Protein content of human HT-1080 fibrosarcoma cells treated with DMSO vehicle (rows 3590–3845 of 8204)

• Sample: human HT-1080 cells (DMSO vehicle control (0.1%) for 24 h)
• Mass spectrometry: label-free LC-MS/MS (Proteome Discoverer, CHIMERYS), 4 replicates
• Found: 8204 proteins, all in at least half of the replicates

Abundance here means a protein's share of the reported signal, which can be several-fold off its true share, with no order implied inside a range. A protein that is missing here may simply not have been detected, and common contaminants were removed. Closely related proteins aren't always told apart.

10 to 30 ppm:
AACS (Acetoacetyl-CoA synthetase) [Q86V21]; AAR2 (Protein AAR2 homolog) [Q9Y312]; ABCB7 (Iron-sulfur clusters transporter ABCB7, mitochondrial) [O75027]; ABCB8 (Mitochondrial potassium channel ATP-binding subunit) [Q9NUT2]; ACBD5 (Acyl-CoA-binding domain-containing protein 5) [Q5T8D3]; ACTR10 (Actin-related protein 10) [Q9NZ32]; ADO (2-aminoethanethiol dioxygenase) [Q96SZ5]; AGL (Glycogen debranching enzyme) [P35573]; AIDA (Axin interactor, dorsalization-associated protein) [Q96BJ3]; ALG3 (Dol-P-Man:Man(5)GlcNAc(2)-PP-Dol alpha-1,3-mannosyltransferase) [Q92685].
ALG8 (Dolichyl pyrophosphate Glc1Man9GlcNAc2 alpha-1,3-glucosyltransferase) [Q9BVK2]; APC (Adenomatous polyposis coli protein) [P25054]; ARG2 (Arginase-2, mitochondrial) [P78540]; ARHGEF7 (Rho guanine nucleotide exchange factor 7) [Q14155]; ARL3 (ADP-ribosylation factor-like protein 3) [P36405]; ARL4C (ADP-ribosylation factor-like protein 4C) [P56559]; ARL8B (ADP-ribosylation factor-like protein 8B) [Q9NVJ2]; ATG9A (Autophagy-related protein 9A) [Q7Z3C6]; ATP11B (Phospholipid-transporting ATPase IF) [Q9Y2G3]; ATP6V1F (V-type proton ATPase subunit F) [Q16864].
ATPAF1 (ATP synthase mitochondrial F1 complex assembly factor 1) [Q5TC12]; AVL9 (Late secretory pathway protein AVL9 homolog) [Q8NBF6]; BBX (HMG box transcription factor BBX) [Q8WY36]; BCKDK (Branched-chain alpha-ketoacid dehydrogenase kinase) [O14874]; BRD3 (Bromodomain-containing protein 3) [Q15059]; C1GALT1 (Glycoprotein-N-acetylgalactosamine 3-beta-galactosyltransferase 1) [Q9NS00]; C2CD5 (C2 domain-containing protein 5) [Q86YS7]; CBL (E3 ubiquitin-protein ligase CBL) [P22681]; CBLL1 (E3 ubiquitin-protein ligase Hakai) [Q75N03]; CBR3 (Carbonyl reductase [NADPH] 3) [O75828].
CBX1 (Chromobox protein homolog 1) [P83916]; CCDC59 (Thyroid transcription factor 1-associated protein 26) [Q9P031]; CCDC88A (Girdin) [Q3V6T2]; CD2BP2 (CD2 antigen cytoplasmic tail-binding protein 2) [O95400]; CD46 (Membrane cofactor protein) [P15529]; CDC20 (Cell division cycle protein 20 homolog) [Q12834]; CDC45 (Cell division control protein 45 homolog) [O75419]; CDCA2 (Cell division cycle-associated protein 2) [Q69YH5]; CDH13 (Cadherin-13) [P55290]; CDK13 (Cyclin-dependent kinase 13) [Q14004].
CDYL (Chromodomain Y-like protein) [Q9Y232]; CHMP1A (Charged multivesicular body protein 1a) [Q9HD42]; CIAO2B (Cytosolic iron-sulfur assembly component 2B) [Q9Y3D0]; CINP (Cyclin-dependent kinase 2-interacting protein) [Q9BW66]; CNOT11 (CCR4-NOT transcription complex subunit 11) [Q9UKZ1]; COG5 (Conserved oligomeric Golgi complex subunit 5) [Q9UP83]; COPS7B (COP9 signalosome complex subunit 7b) [Q9H9Q2]; CPPED1 (Serine/threonine-protein phosphatase CPPED1) [Q9BRF8]; CPSF4 (Cleavage and polyadenylation specificity factor subunit 4) [O95639]; CRELD1 (Protein disulfide isomerase CRELD1) [Q96HD1].
CSTF2T (Cleavage stimulation factor subunit 2 tau variant) [Q9H0L4]; CTPS2 (CTP synthase 2) [Q9NRF8]; CTTNBP2NL (CTTNBP2 N-terminal-like protein) [Q9P2B4]; CUL7 (Cullin-7) [Q14999]; CXXC1 (CXXC-type zinc finger protein 1) [Q9P0U4]; DCAF8 (DDB1- and CUL4-associated factor 8) [Q5TAQ9]; DCAKD (Dephospho-CoA kinase domain-containing protein) [Q8WVC6]; DDR2 (Discoidin domain-containing receptor 2) [Q16832]; DNAJC1 (DnaJ homolog subfamily C member 1) [Q96KC8]; DNM1 (Dynamin-1) [Q05193].
DR1 (Protein Dr1) [Q01658]; DYNLT1 (Dynein light chain Tctex-type 1) [P63172]; ECD (Protein ecdysoneless homolog) [O95905]; EEF2K (Eukaryotic elongation factor 2 kinase) [O00418]; EHBP1 (EH domain-binding protein 1) [Q8NDI1]; EIF4EBP1 (Eukaryotic translation initiation factor 4E-binding protein 1) [Q13541]; ELMOD2 (ELMO domain-containing protein 2) [Q8IZ81]; ELP6 (Elongator complex protein 6) [Q0PNE2]; EMSY (BRCA2-interacting transcriptional repressor EMSY) [Q7Z589]; ENSA (Alpha-endosulfine) [O43768].
EPB41 (Protein 4.1) [P11171]; ERCC5 (DNA excision repair protein ERCC-5) [P28715]; ERI1 (3'-5' exoribonuclease 1) [Q8IV48]; EYA3 (Protein phosphatase EYA3) [Q99504]; FAHD1 (Oxaloacetate tautomerase FAHD1, mitochondrial) [Q6P587]; FAM171A1 (Protein FAM171A1) [Q5VUB5]; FAM177A1 (Protein FAM177A1) [Q8N128]; FAM8A1 (Protein FAM8A1) [Q9UBU6]; FER (Tyrosine-protein kinase Fer) [P16591]; FIBP (Acidic fibroblast growth factor intracellular-binding protein) [O43427].
FNBP1L (Formin-binding protein 1-like) [Q5T0N5]; FNBP4 (Formin-binding protein 4) [Q8N3X1]; FRA10AC1 (Protein FRA10AC1) [Q70Z53]; FRMD4A (FERM domain-containing protein 4A) [Q9P2Q2]; GABPA (GA-binding protein alpha chain) [Q06546]; GCDH (Glutaryl-CoA dehydrogenase, mitochondrial) [Q92947]; GFM2 (Ribosome-releasing factor 2, mitochondrial) [Q969S9]; GK (Glycerol kinase) [P32189]; GOLPH3 (Golgi phosphoprotein 3) [Q9H4A6]; GOSR1 (Golgi SNAP receptor complex member 1) [O95249].
GPD1L (Glycerol-3-phosphate dehydrogenase 1-like protein) [Q8N335]; GPR89B (Golgi pH regulator B) [P0CG08]; GRN (Progranulin) [P28799]; GSDMD (Gasdermin-D) [P57764]; GTF2A2 (Transcription initiation factor IIA subunit 2) [P52657]; GTPBP8 (GTP-binding protein 8) [Q8N3Z3]; GUF1 (Translation factor GUF1, mitochondrial) [Q8N442]; H2BC20P (Putative histone H2B type 2-C) [Q6DN03]; HAX1 (HCLS1-associated protein X-1) [O00165]; HEG1 (Protein HEG homolog 1) [Q9ULI3].
HMGCR (3-hydroxy-3-methylglutaryl-coenzyme A reductase) [P04035]; HS1BP3 (HCLS1-binding protein 3) [Q53T59]; IL1RAP (Interleukin-1 receptor accessory protein) [Q9NPH3]; IMPA1 (Inositol monophosphatase 1) [P29218]; IMPACT (Protein IMPACT) [Q9P2X3]; INPP5A (Inositol polyphosphate-5-phosphatase A) [Q14642]; ITM2B (Integral membrane protein 2B) [Q9Y287]; KMT2D (Histone-lysine N-methyltransferase 2D) [O14686]; KNL1 (Outer kinetochore KNL1 complex subunit KNL1) [Q8NG31]; L2HGDH (L-2-hydroxyglutarate dehydrogenase, mitochondrial) [Q9H9P8].
LAMC2 (Laminin subunit gamma-2) [Q13753]; LGR4 (Leucine-rich repeat-containing G-protein coupled receptor 4) [Q9BXB1]; LPCAT3 (Lysophospholipid acyltransferase 5) [Q6P1A2]; LSM14A (Protein LSM14 homolog A) [Q8ND56]; LSM7 (U6 snRNA-associated Sm-like protein LSm7) [Q9UK45]; MADD (MAP kinase-activating death domain protein) [Q8WXG6]; MAEA (E3 ubiquitin-protein transferase MAEA) [Q7L5Y9]; MAP3K7 (Mitogen-activated protein kinase kinase kinase 7) [O43318]; MARK3 (MAP/microtubule affinity-regulating kinase 3) [P27448]; MB21D2 (Nucleotidyltransferase MB21D2) [Q8IYB1].
MBD1 (Methyl-CpG-binding domain protein 1) [Q9UIS9]; MEGF8 (Multiple epidermal growth factor-like domains protein 8) [Q7Z7M0]; METTL1 (tRNA (guanine-N(7)-)-methyltransferase) [Q9UBP6]; METTL16 (RNA N(6)-adenosine-methyltransferase METTL16) [Q86W50]; MFF (Mitochondrial fission factor) [Q9GZY8]; MFSD1 (Lysosomal dipeptide transporter MFSD1) [Q9H3U5]; MFSD10 (Major facilitator superfamily domain-containing protein 10) [Q14728]; MGAT5 (Alpha-1,6-mannosylglycoprotein 6-beta-N-acetylglucosaminyltransferase A) [Q09328]; MICOS13 (MICOS complex subunit MIC13) [Q5XKP0]; MNAT1 (CDK-activating kinase assembly factor MAT1) [P51948].
MORF4L1 (Mortality factor 4-like protein 1) [Q9UBU8]; MOSPD2 (Motile sperm domain-containing protein 2) [Q8NHP6]; MPHOSPH8 (M-phase phosphoprotein 8) [Q99549]; MRPL14 (Large ribosomal subunit protein uL14m) [Q6P1L8]; MRPL27 (Large ribosomal subunit protein bL27m) [Q9P0M9]; MRPL3 (Large ribosomal subunit protein uL3m) [P09001]; MRPS11 (Small ribosomal subunit protein uS11m) [P82912]; MRPS14 (Small ribosomal subunit protein uS14m) [O60783]; MRPS18A (Large ribosomal subunit protein mL66) [Q9NVS2]; MSMO1 (Methylsterol monooxygenase 1) [Q15800].
MTG1 (Mitochondrial ribosome-associated GTPase 1) [Q9BT17]; MTHFS (5-formyltetrahydrofolate cyclo-ligase) [P49914]; MTMR1 (Phosphatidylinositol-3-phosphate phosphatase MTMR1) [Q13613]; MTR (Methionine synthase) [Q99707]; NAA20 (N-alpha-acetyltransferase 20) [P61599]; NAA30 (N-alpha-acetyltransferase 30) [Q147X3]; NARS2 (Asparaginyl-tRNA synthetase) [Q96I59]; NCKIPSD (NCK-interacting protein with SH3 domain) [Q9NZQ3]; NDUFA11 (NADH dehydrogenase [ubiquinone] 1 alpha subcomplex subunit 11) [Q86Y39]; NDUFA12 (NADH dehydrogenase [ubiquinone] 1 alpha subcomplex subunit 12) [Q9UI09].
NEDD1 (Protein NEDD1) [Q8NHV4]; NFRKB (Nuclear factor related to kappa-B-binding protein) [Q6P4R8]; NFU1 (NFU1 iron-sulfur cluster scaffold homolog, mitochondrial) [Q9UMS0]; NFYC (Nuclear transcription factor Y subunit gamma) [Q13952]; NIF3L1 (NIF3-like protein 1) [Q9GZT8]; NOL7 (U3 small nucleolar RNA-associated protein NOL7) [Q9UMY1]; NSUN4 (5-cytosine rRNA methyltransferase NSUN4) [Q96CB9]; NUSAP1 (Nucleolar and spindle-associated protein 1) [Q9BXS6]; PARL (Presenilin-associated rhomboid-like protein, mitochondrial) [Q9H300]; PARVB (Beta-parvin) [Q9HBI1].
PCDHGC3 (Protocadherin gamma-C3) [Q9UN70]; PCYT2 (Ethanolamine-phosphate cytidylyltransferase) [Q99447]; PDF (Peptide deformylase, mitochondrial) [Q9HBH1]; PEF1 (Peflin) [Q9UBV8]; PELO (Protein pelota homolog) [Q9BRX2]; PEX11B (Peroxisomal membrane protein 11B) [O96011]; PEX3 (Peroxisomal biogenesis factor 3) [P56589]; PHAX (Phosphorylated adapter RNA export protein) [Q9H814]; PHF14 (PHD finger protein 14) [O94880]; PIP4K2A (Phosphatidylinositol 5-phosphate 4-kinase type-2 alpha) [P48426].
PITPNA (Phosphatidylinositol transfer protein alpha isoform) [Q00169]; PLD3 (5'-3' exonuclease PLD3) [Q8IV08]; PLGRKT (Plasminogen receptor (KT)) [Q9HBL7]; PNPLA4 (Patatin-like phospholipase domain-containing protein 4) [P41247]; POLR3E (DNA-directed RNA polymerase III subunit RPC5) [Q9NVU0]; PPM1A (Protein phosphatase 1A) [P35813]; PPP1R2 (Protein phosphatase inhibitor 2) [P41236]; PPP2R5E (Serine/threonine-protein phosphatase 2A 56 kDa regulatory subunit epsilon isoform) [Q16537]; PPP6R2 (Serine/threonine-protein phosphatase 6 regulatory subunit 2) [O75170]; PREX1 (Phosphatidylinositol 3,4,5-trisphosphate-dependent Rac exchanger 1 protein) [Q8TCU6].
PRKAA1 (5'-AMP-activated protein kinase catalytic subunit alpha-1) [Q13131]; PRKCI (Protein kinase C iota type) [P41743]; PRRC1 (Protein PRRC1) [Q96M27]; PRRC2B (Protein PRRC2B) [Q5JSZ5]; PSMB9 (Proteasome subunit beta type-9) [P28065]; PTMA (Prothymosin alpha) [P06454]; PTPRA (Receptor-type tyrosine-protein phosphatase alpha) [P18433]; PTRHD1 (Putative peptidyl-tRNA hydrolase PTRHD1) [Q6GMV3]; PUM2 (Pumilio homolog 2) [Q8TB72]; PURB (Transcriptional regulator protein Pur-beta) [Q96QR8].
RALB (Ras-related protein Ral-B) [P11234]; RALGAPA2 (Ral GTPase-activating protein subunit alpha-2) [Q2PPJ7]; RAMAC (RNA guanine-N7 methyltransferase activating subunit) [Q9BTL3]; RBM42 (RNA-binding protein 42) [Q9BTD8]; RBMX2 (RNA-binding motif protein, X-linked 2) [Q9Y388]; REPS1 (RalBP1-associated Eps domain-containing protein 1) [Q96D71]; RIGI (Antiviral innate immune response receptor RIG-I) [O95786]; RING1 (E3 ubiquitin-protein ligase RING1) [Q06587]; RNF14 (E3 ubiquitin-protein ligase RNF14) [Q9UBS8]; RPP40 (Ribonuclease P protein subunit p40) [O75818].
RPS6KA1 (Ribosomal protein S6 kinase alpha-1) [Q15418]; RSRC2 (Arginine/serine-rich coiled-coil protein 2) [Q7L4I2]; RUNX2 (Runt-related transcription factor 2) [Q13950]; SELENOF (Selenoprotein F) [O60613]; SFXN4 (Sideroflexin-4) [Q6P4A7]; SHOC2 (Leucine-rich repeat protein SHOC-2) [Q9UQ13]; SHPK (Sedoheptulokinase) [Q9UHJ6]; SLAIN2 (SLAIN motif-containing protein 2) [Q9P270]; SLC29A1 (Equilibrative nucleoside transporter 1) [Q99808]; SLC5A6 (Sodium-dependent multivitamin transporter) [Q9Y289].
SLC6A6 (Sodium- and chloride-dependent taurine transporter) [P31641]; SLC7A1 (High affinity cationic amino acid transporter 1) [P30825]; SLU7 (Pre-mRNA-splicing factor SLU7) [O95391]; SMAD4 (Mothers against decapentaplegic homolog 4) [Q13485]; SMNDC1 (Survival of motor neuron-related-splicing factor 30) [O75940]; SP3 (Transcription factor Sp3) [Q02447]; SPC25 (Kinetochore protein Spc25) [Q9HBM1]; SRFBP1 (Serum response factor-binding protein 1) [Q8NEF9]; SSU72 (RNA polymerase II subunit A C-terminal domain phosphatase SSU72) [Q9NP77]; STRN4 (Striatin-4) [Q9NRL3].
SUGP1 (SURP and G-patch domain-containing protein 1) [Q8IWZ8]; TACC2 (Transforming acidic coiled-coil-containing protein 2) [O95359]; TAMM41 (Phosphatidate cytidylyltransferase, mitochondrial) [Q96BW9]; TAOK3 (Serine/threonine-protein kinase TAO3) [Q9H2K8]; TAP2 (Antigen peptide transporter 2) [Q03519]; TBC1D13 (TBC1 domain family member 13) [Q9NVG8]; TBC1D2 (TBC1 domain family member 2A) [Q9BYX2]; TCF25 (Ribosome quality control complex subunit TCF25) [Q9BQ70]; TDRD7 (Tudor domain-containing protein 7) [Q8NHU6]; TERF2 (Telomeric repeat-binding factor 2) [Q15554].
TFCP2 (Alpha-globin transcription factor CP2) [Q12800]; TGFB1I1 (Transforming growth factor beta-1-induced transcript 1 protein) [O43294]; TGFBR1 (TGF-beta receptor type-1) [P36897]; TGFBR3 (Transforming growth factor beta receptor type 3) [Q03167]; TIMM8B (Mitochondrial import inner membrane translocase subunit Tim8 B) [Q9Y5J9]; TMX4 (Thioredoxin-related transmembrane protein 4) [Q9H1E5]; TOLLIP (Toll-interacting protein) [Q9H0E2]; TRIM56 (E3 ubiquitin-protein ligase TRIM56) [Q9BRZ2]; TTC13 (Tetratricopeptide repeat protein 13) [Q8NBP0]; TTC5 (Tetratricopeptide repeat protein 5) [Q8N0Z6].
TUBB2A (Tubulin beta-2A chain) [Q13885]; TUSC3 (Dolichyl-diphosphooligosaccharide--protein glycosyltransferase subunit TUSC3) [Q13454]; TXNL4A (Thioredoxin-like protein 4A) [P83876]; UBE2E3 (Ubiquitin-conjugating enzyme E2 E3) [Q969T4]; UBE2J1 (Ubiquitin-conjugating enzyme E2 J1) [Q9Y385]; UBE2R2 (Ubiquitin-conjugating enzyme E2 R2) [Q712K3]; UBQLN1 (Ubiquilin-1) [Q9UMX0]; URI1 (Unconventional prefoldin RPB5 interactor 1) [O94763]; USP16 (Ubiquitin carboxyl-terminal hydrolase 16) [Q9Y5T5]; VIPAS39 (Spermatogenesis-defective protein 39 homolog) [Q9H9C1].
VPS39 (Vam6/Vps39-like protein) [Q96JC1]; WWTR1 (WW domain-containing transcription regulator protein 1) [Q9GZV5]; ZCCHC3 (Zinc finger CCHC domain-containing protein 3) [Q9NUD5]; ZMYM3 (Zinc finger MYM-type protein 3) [Q14202]; ZNF800 (Zinc finger protein 800) [Q2TB10]; ZZEF1 (Zinc finger ZZ-type and EF-hand domain-containing protein 1) [O43149].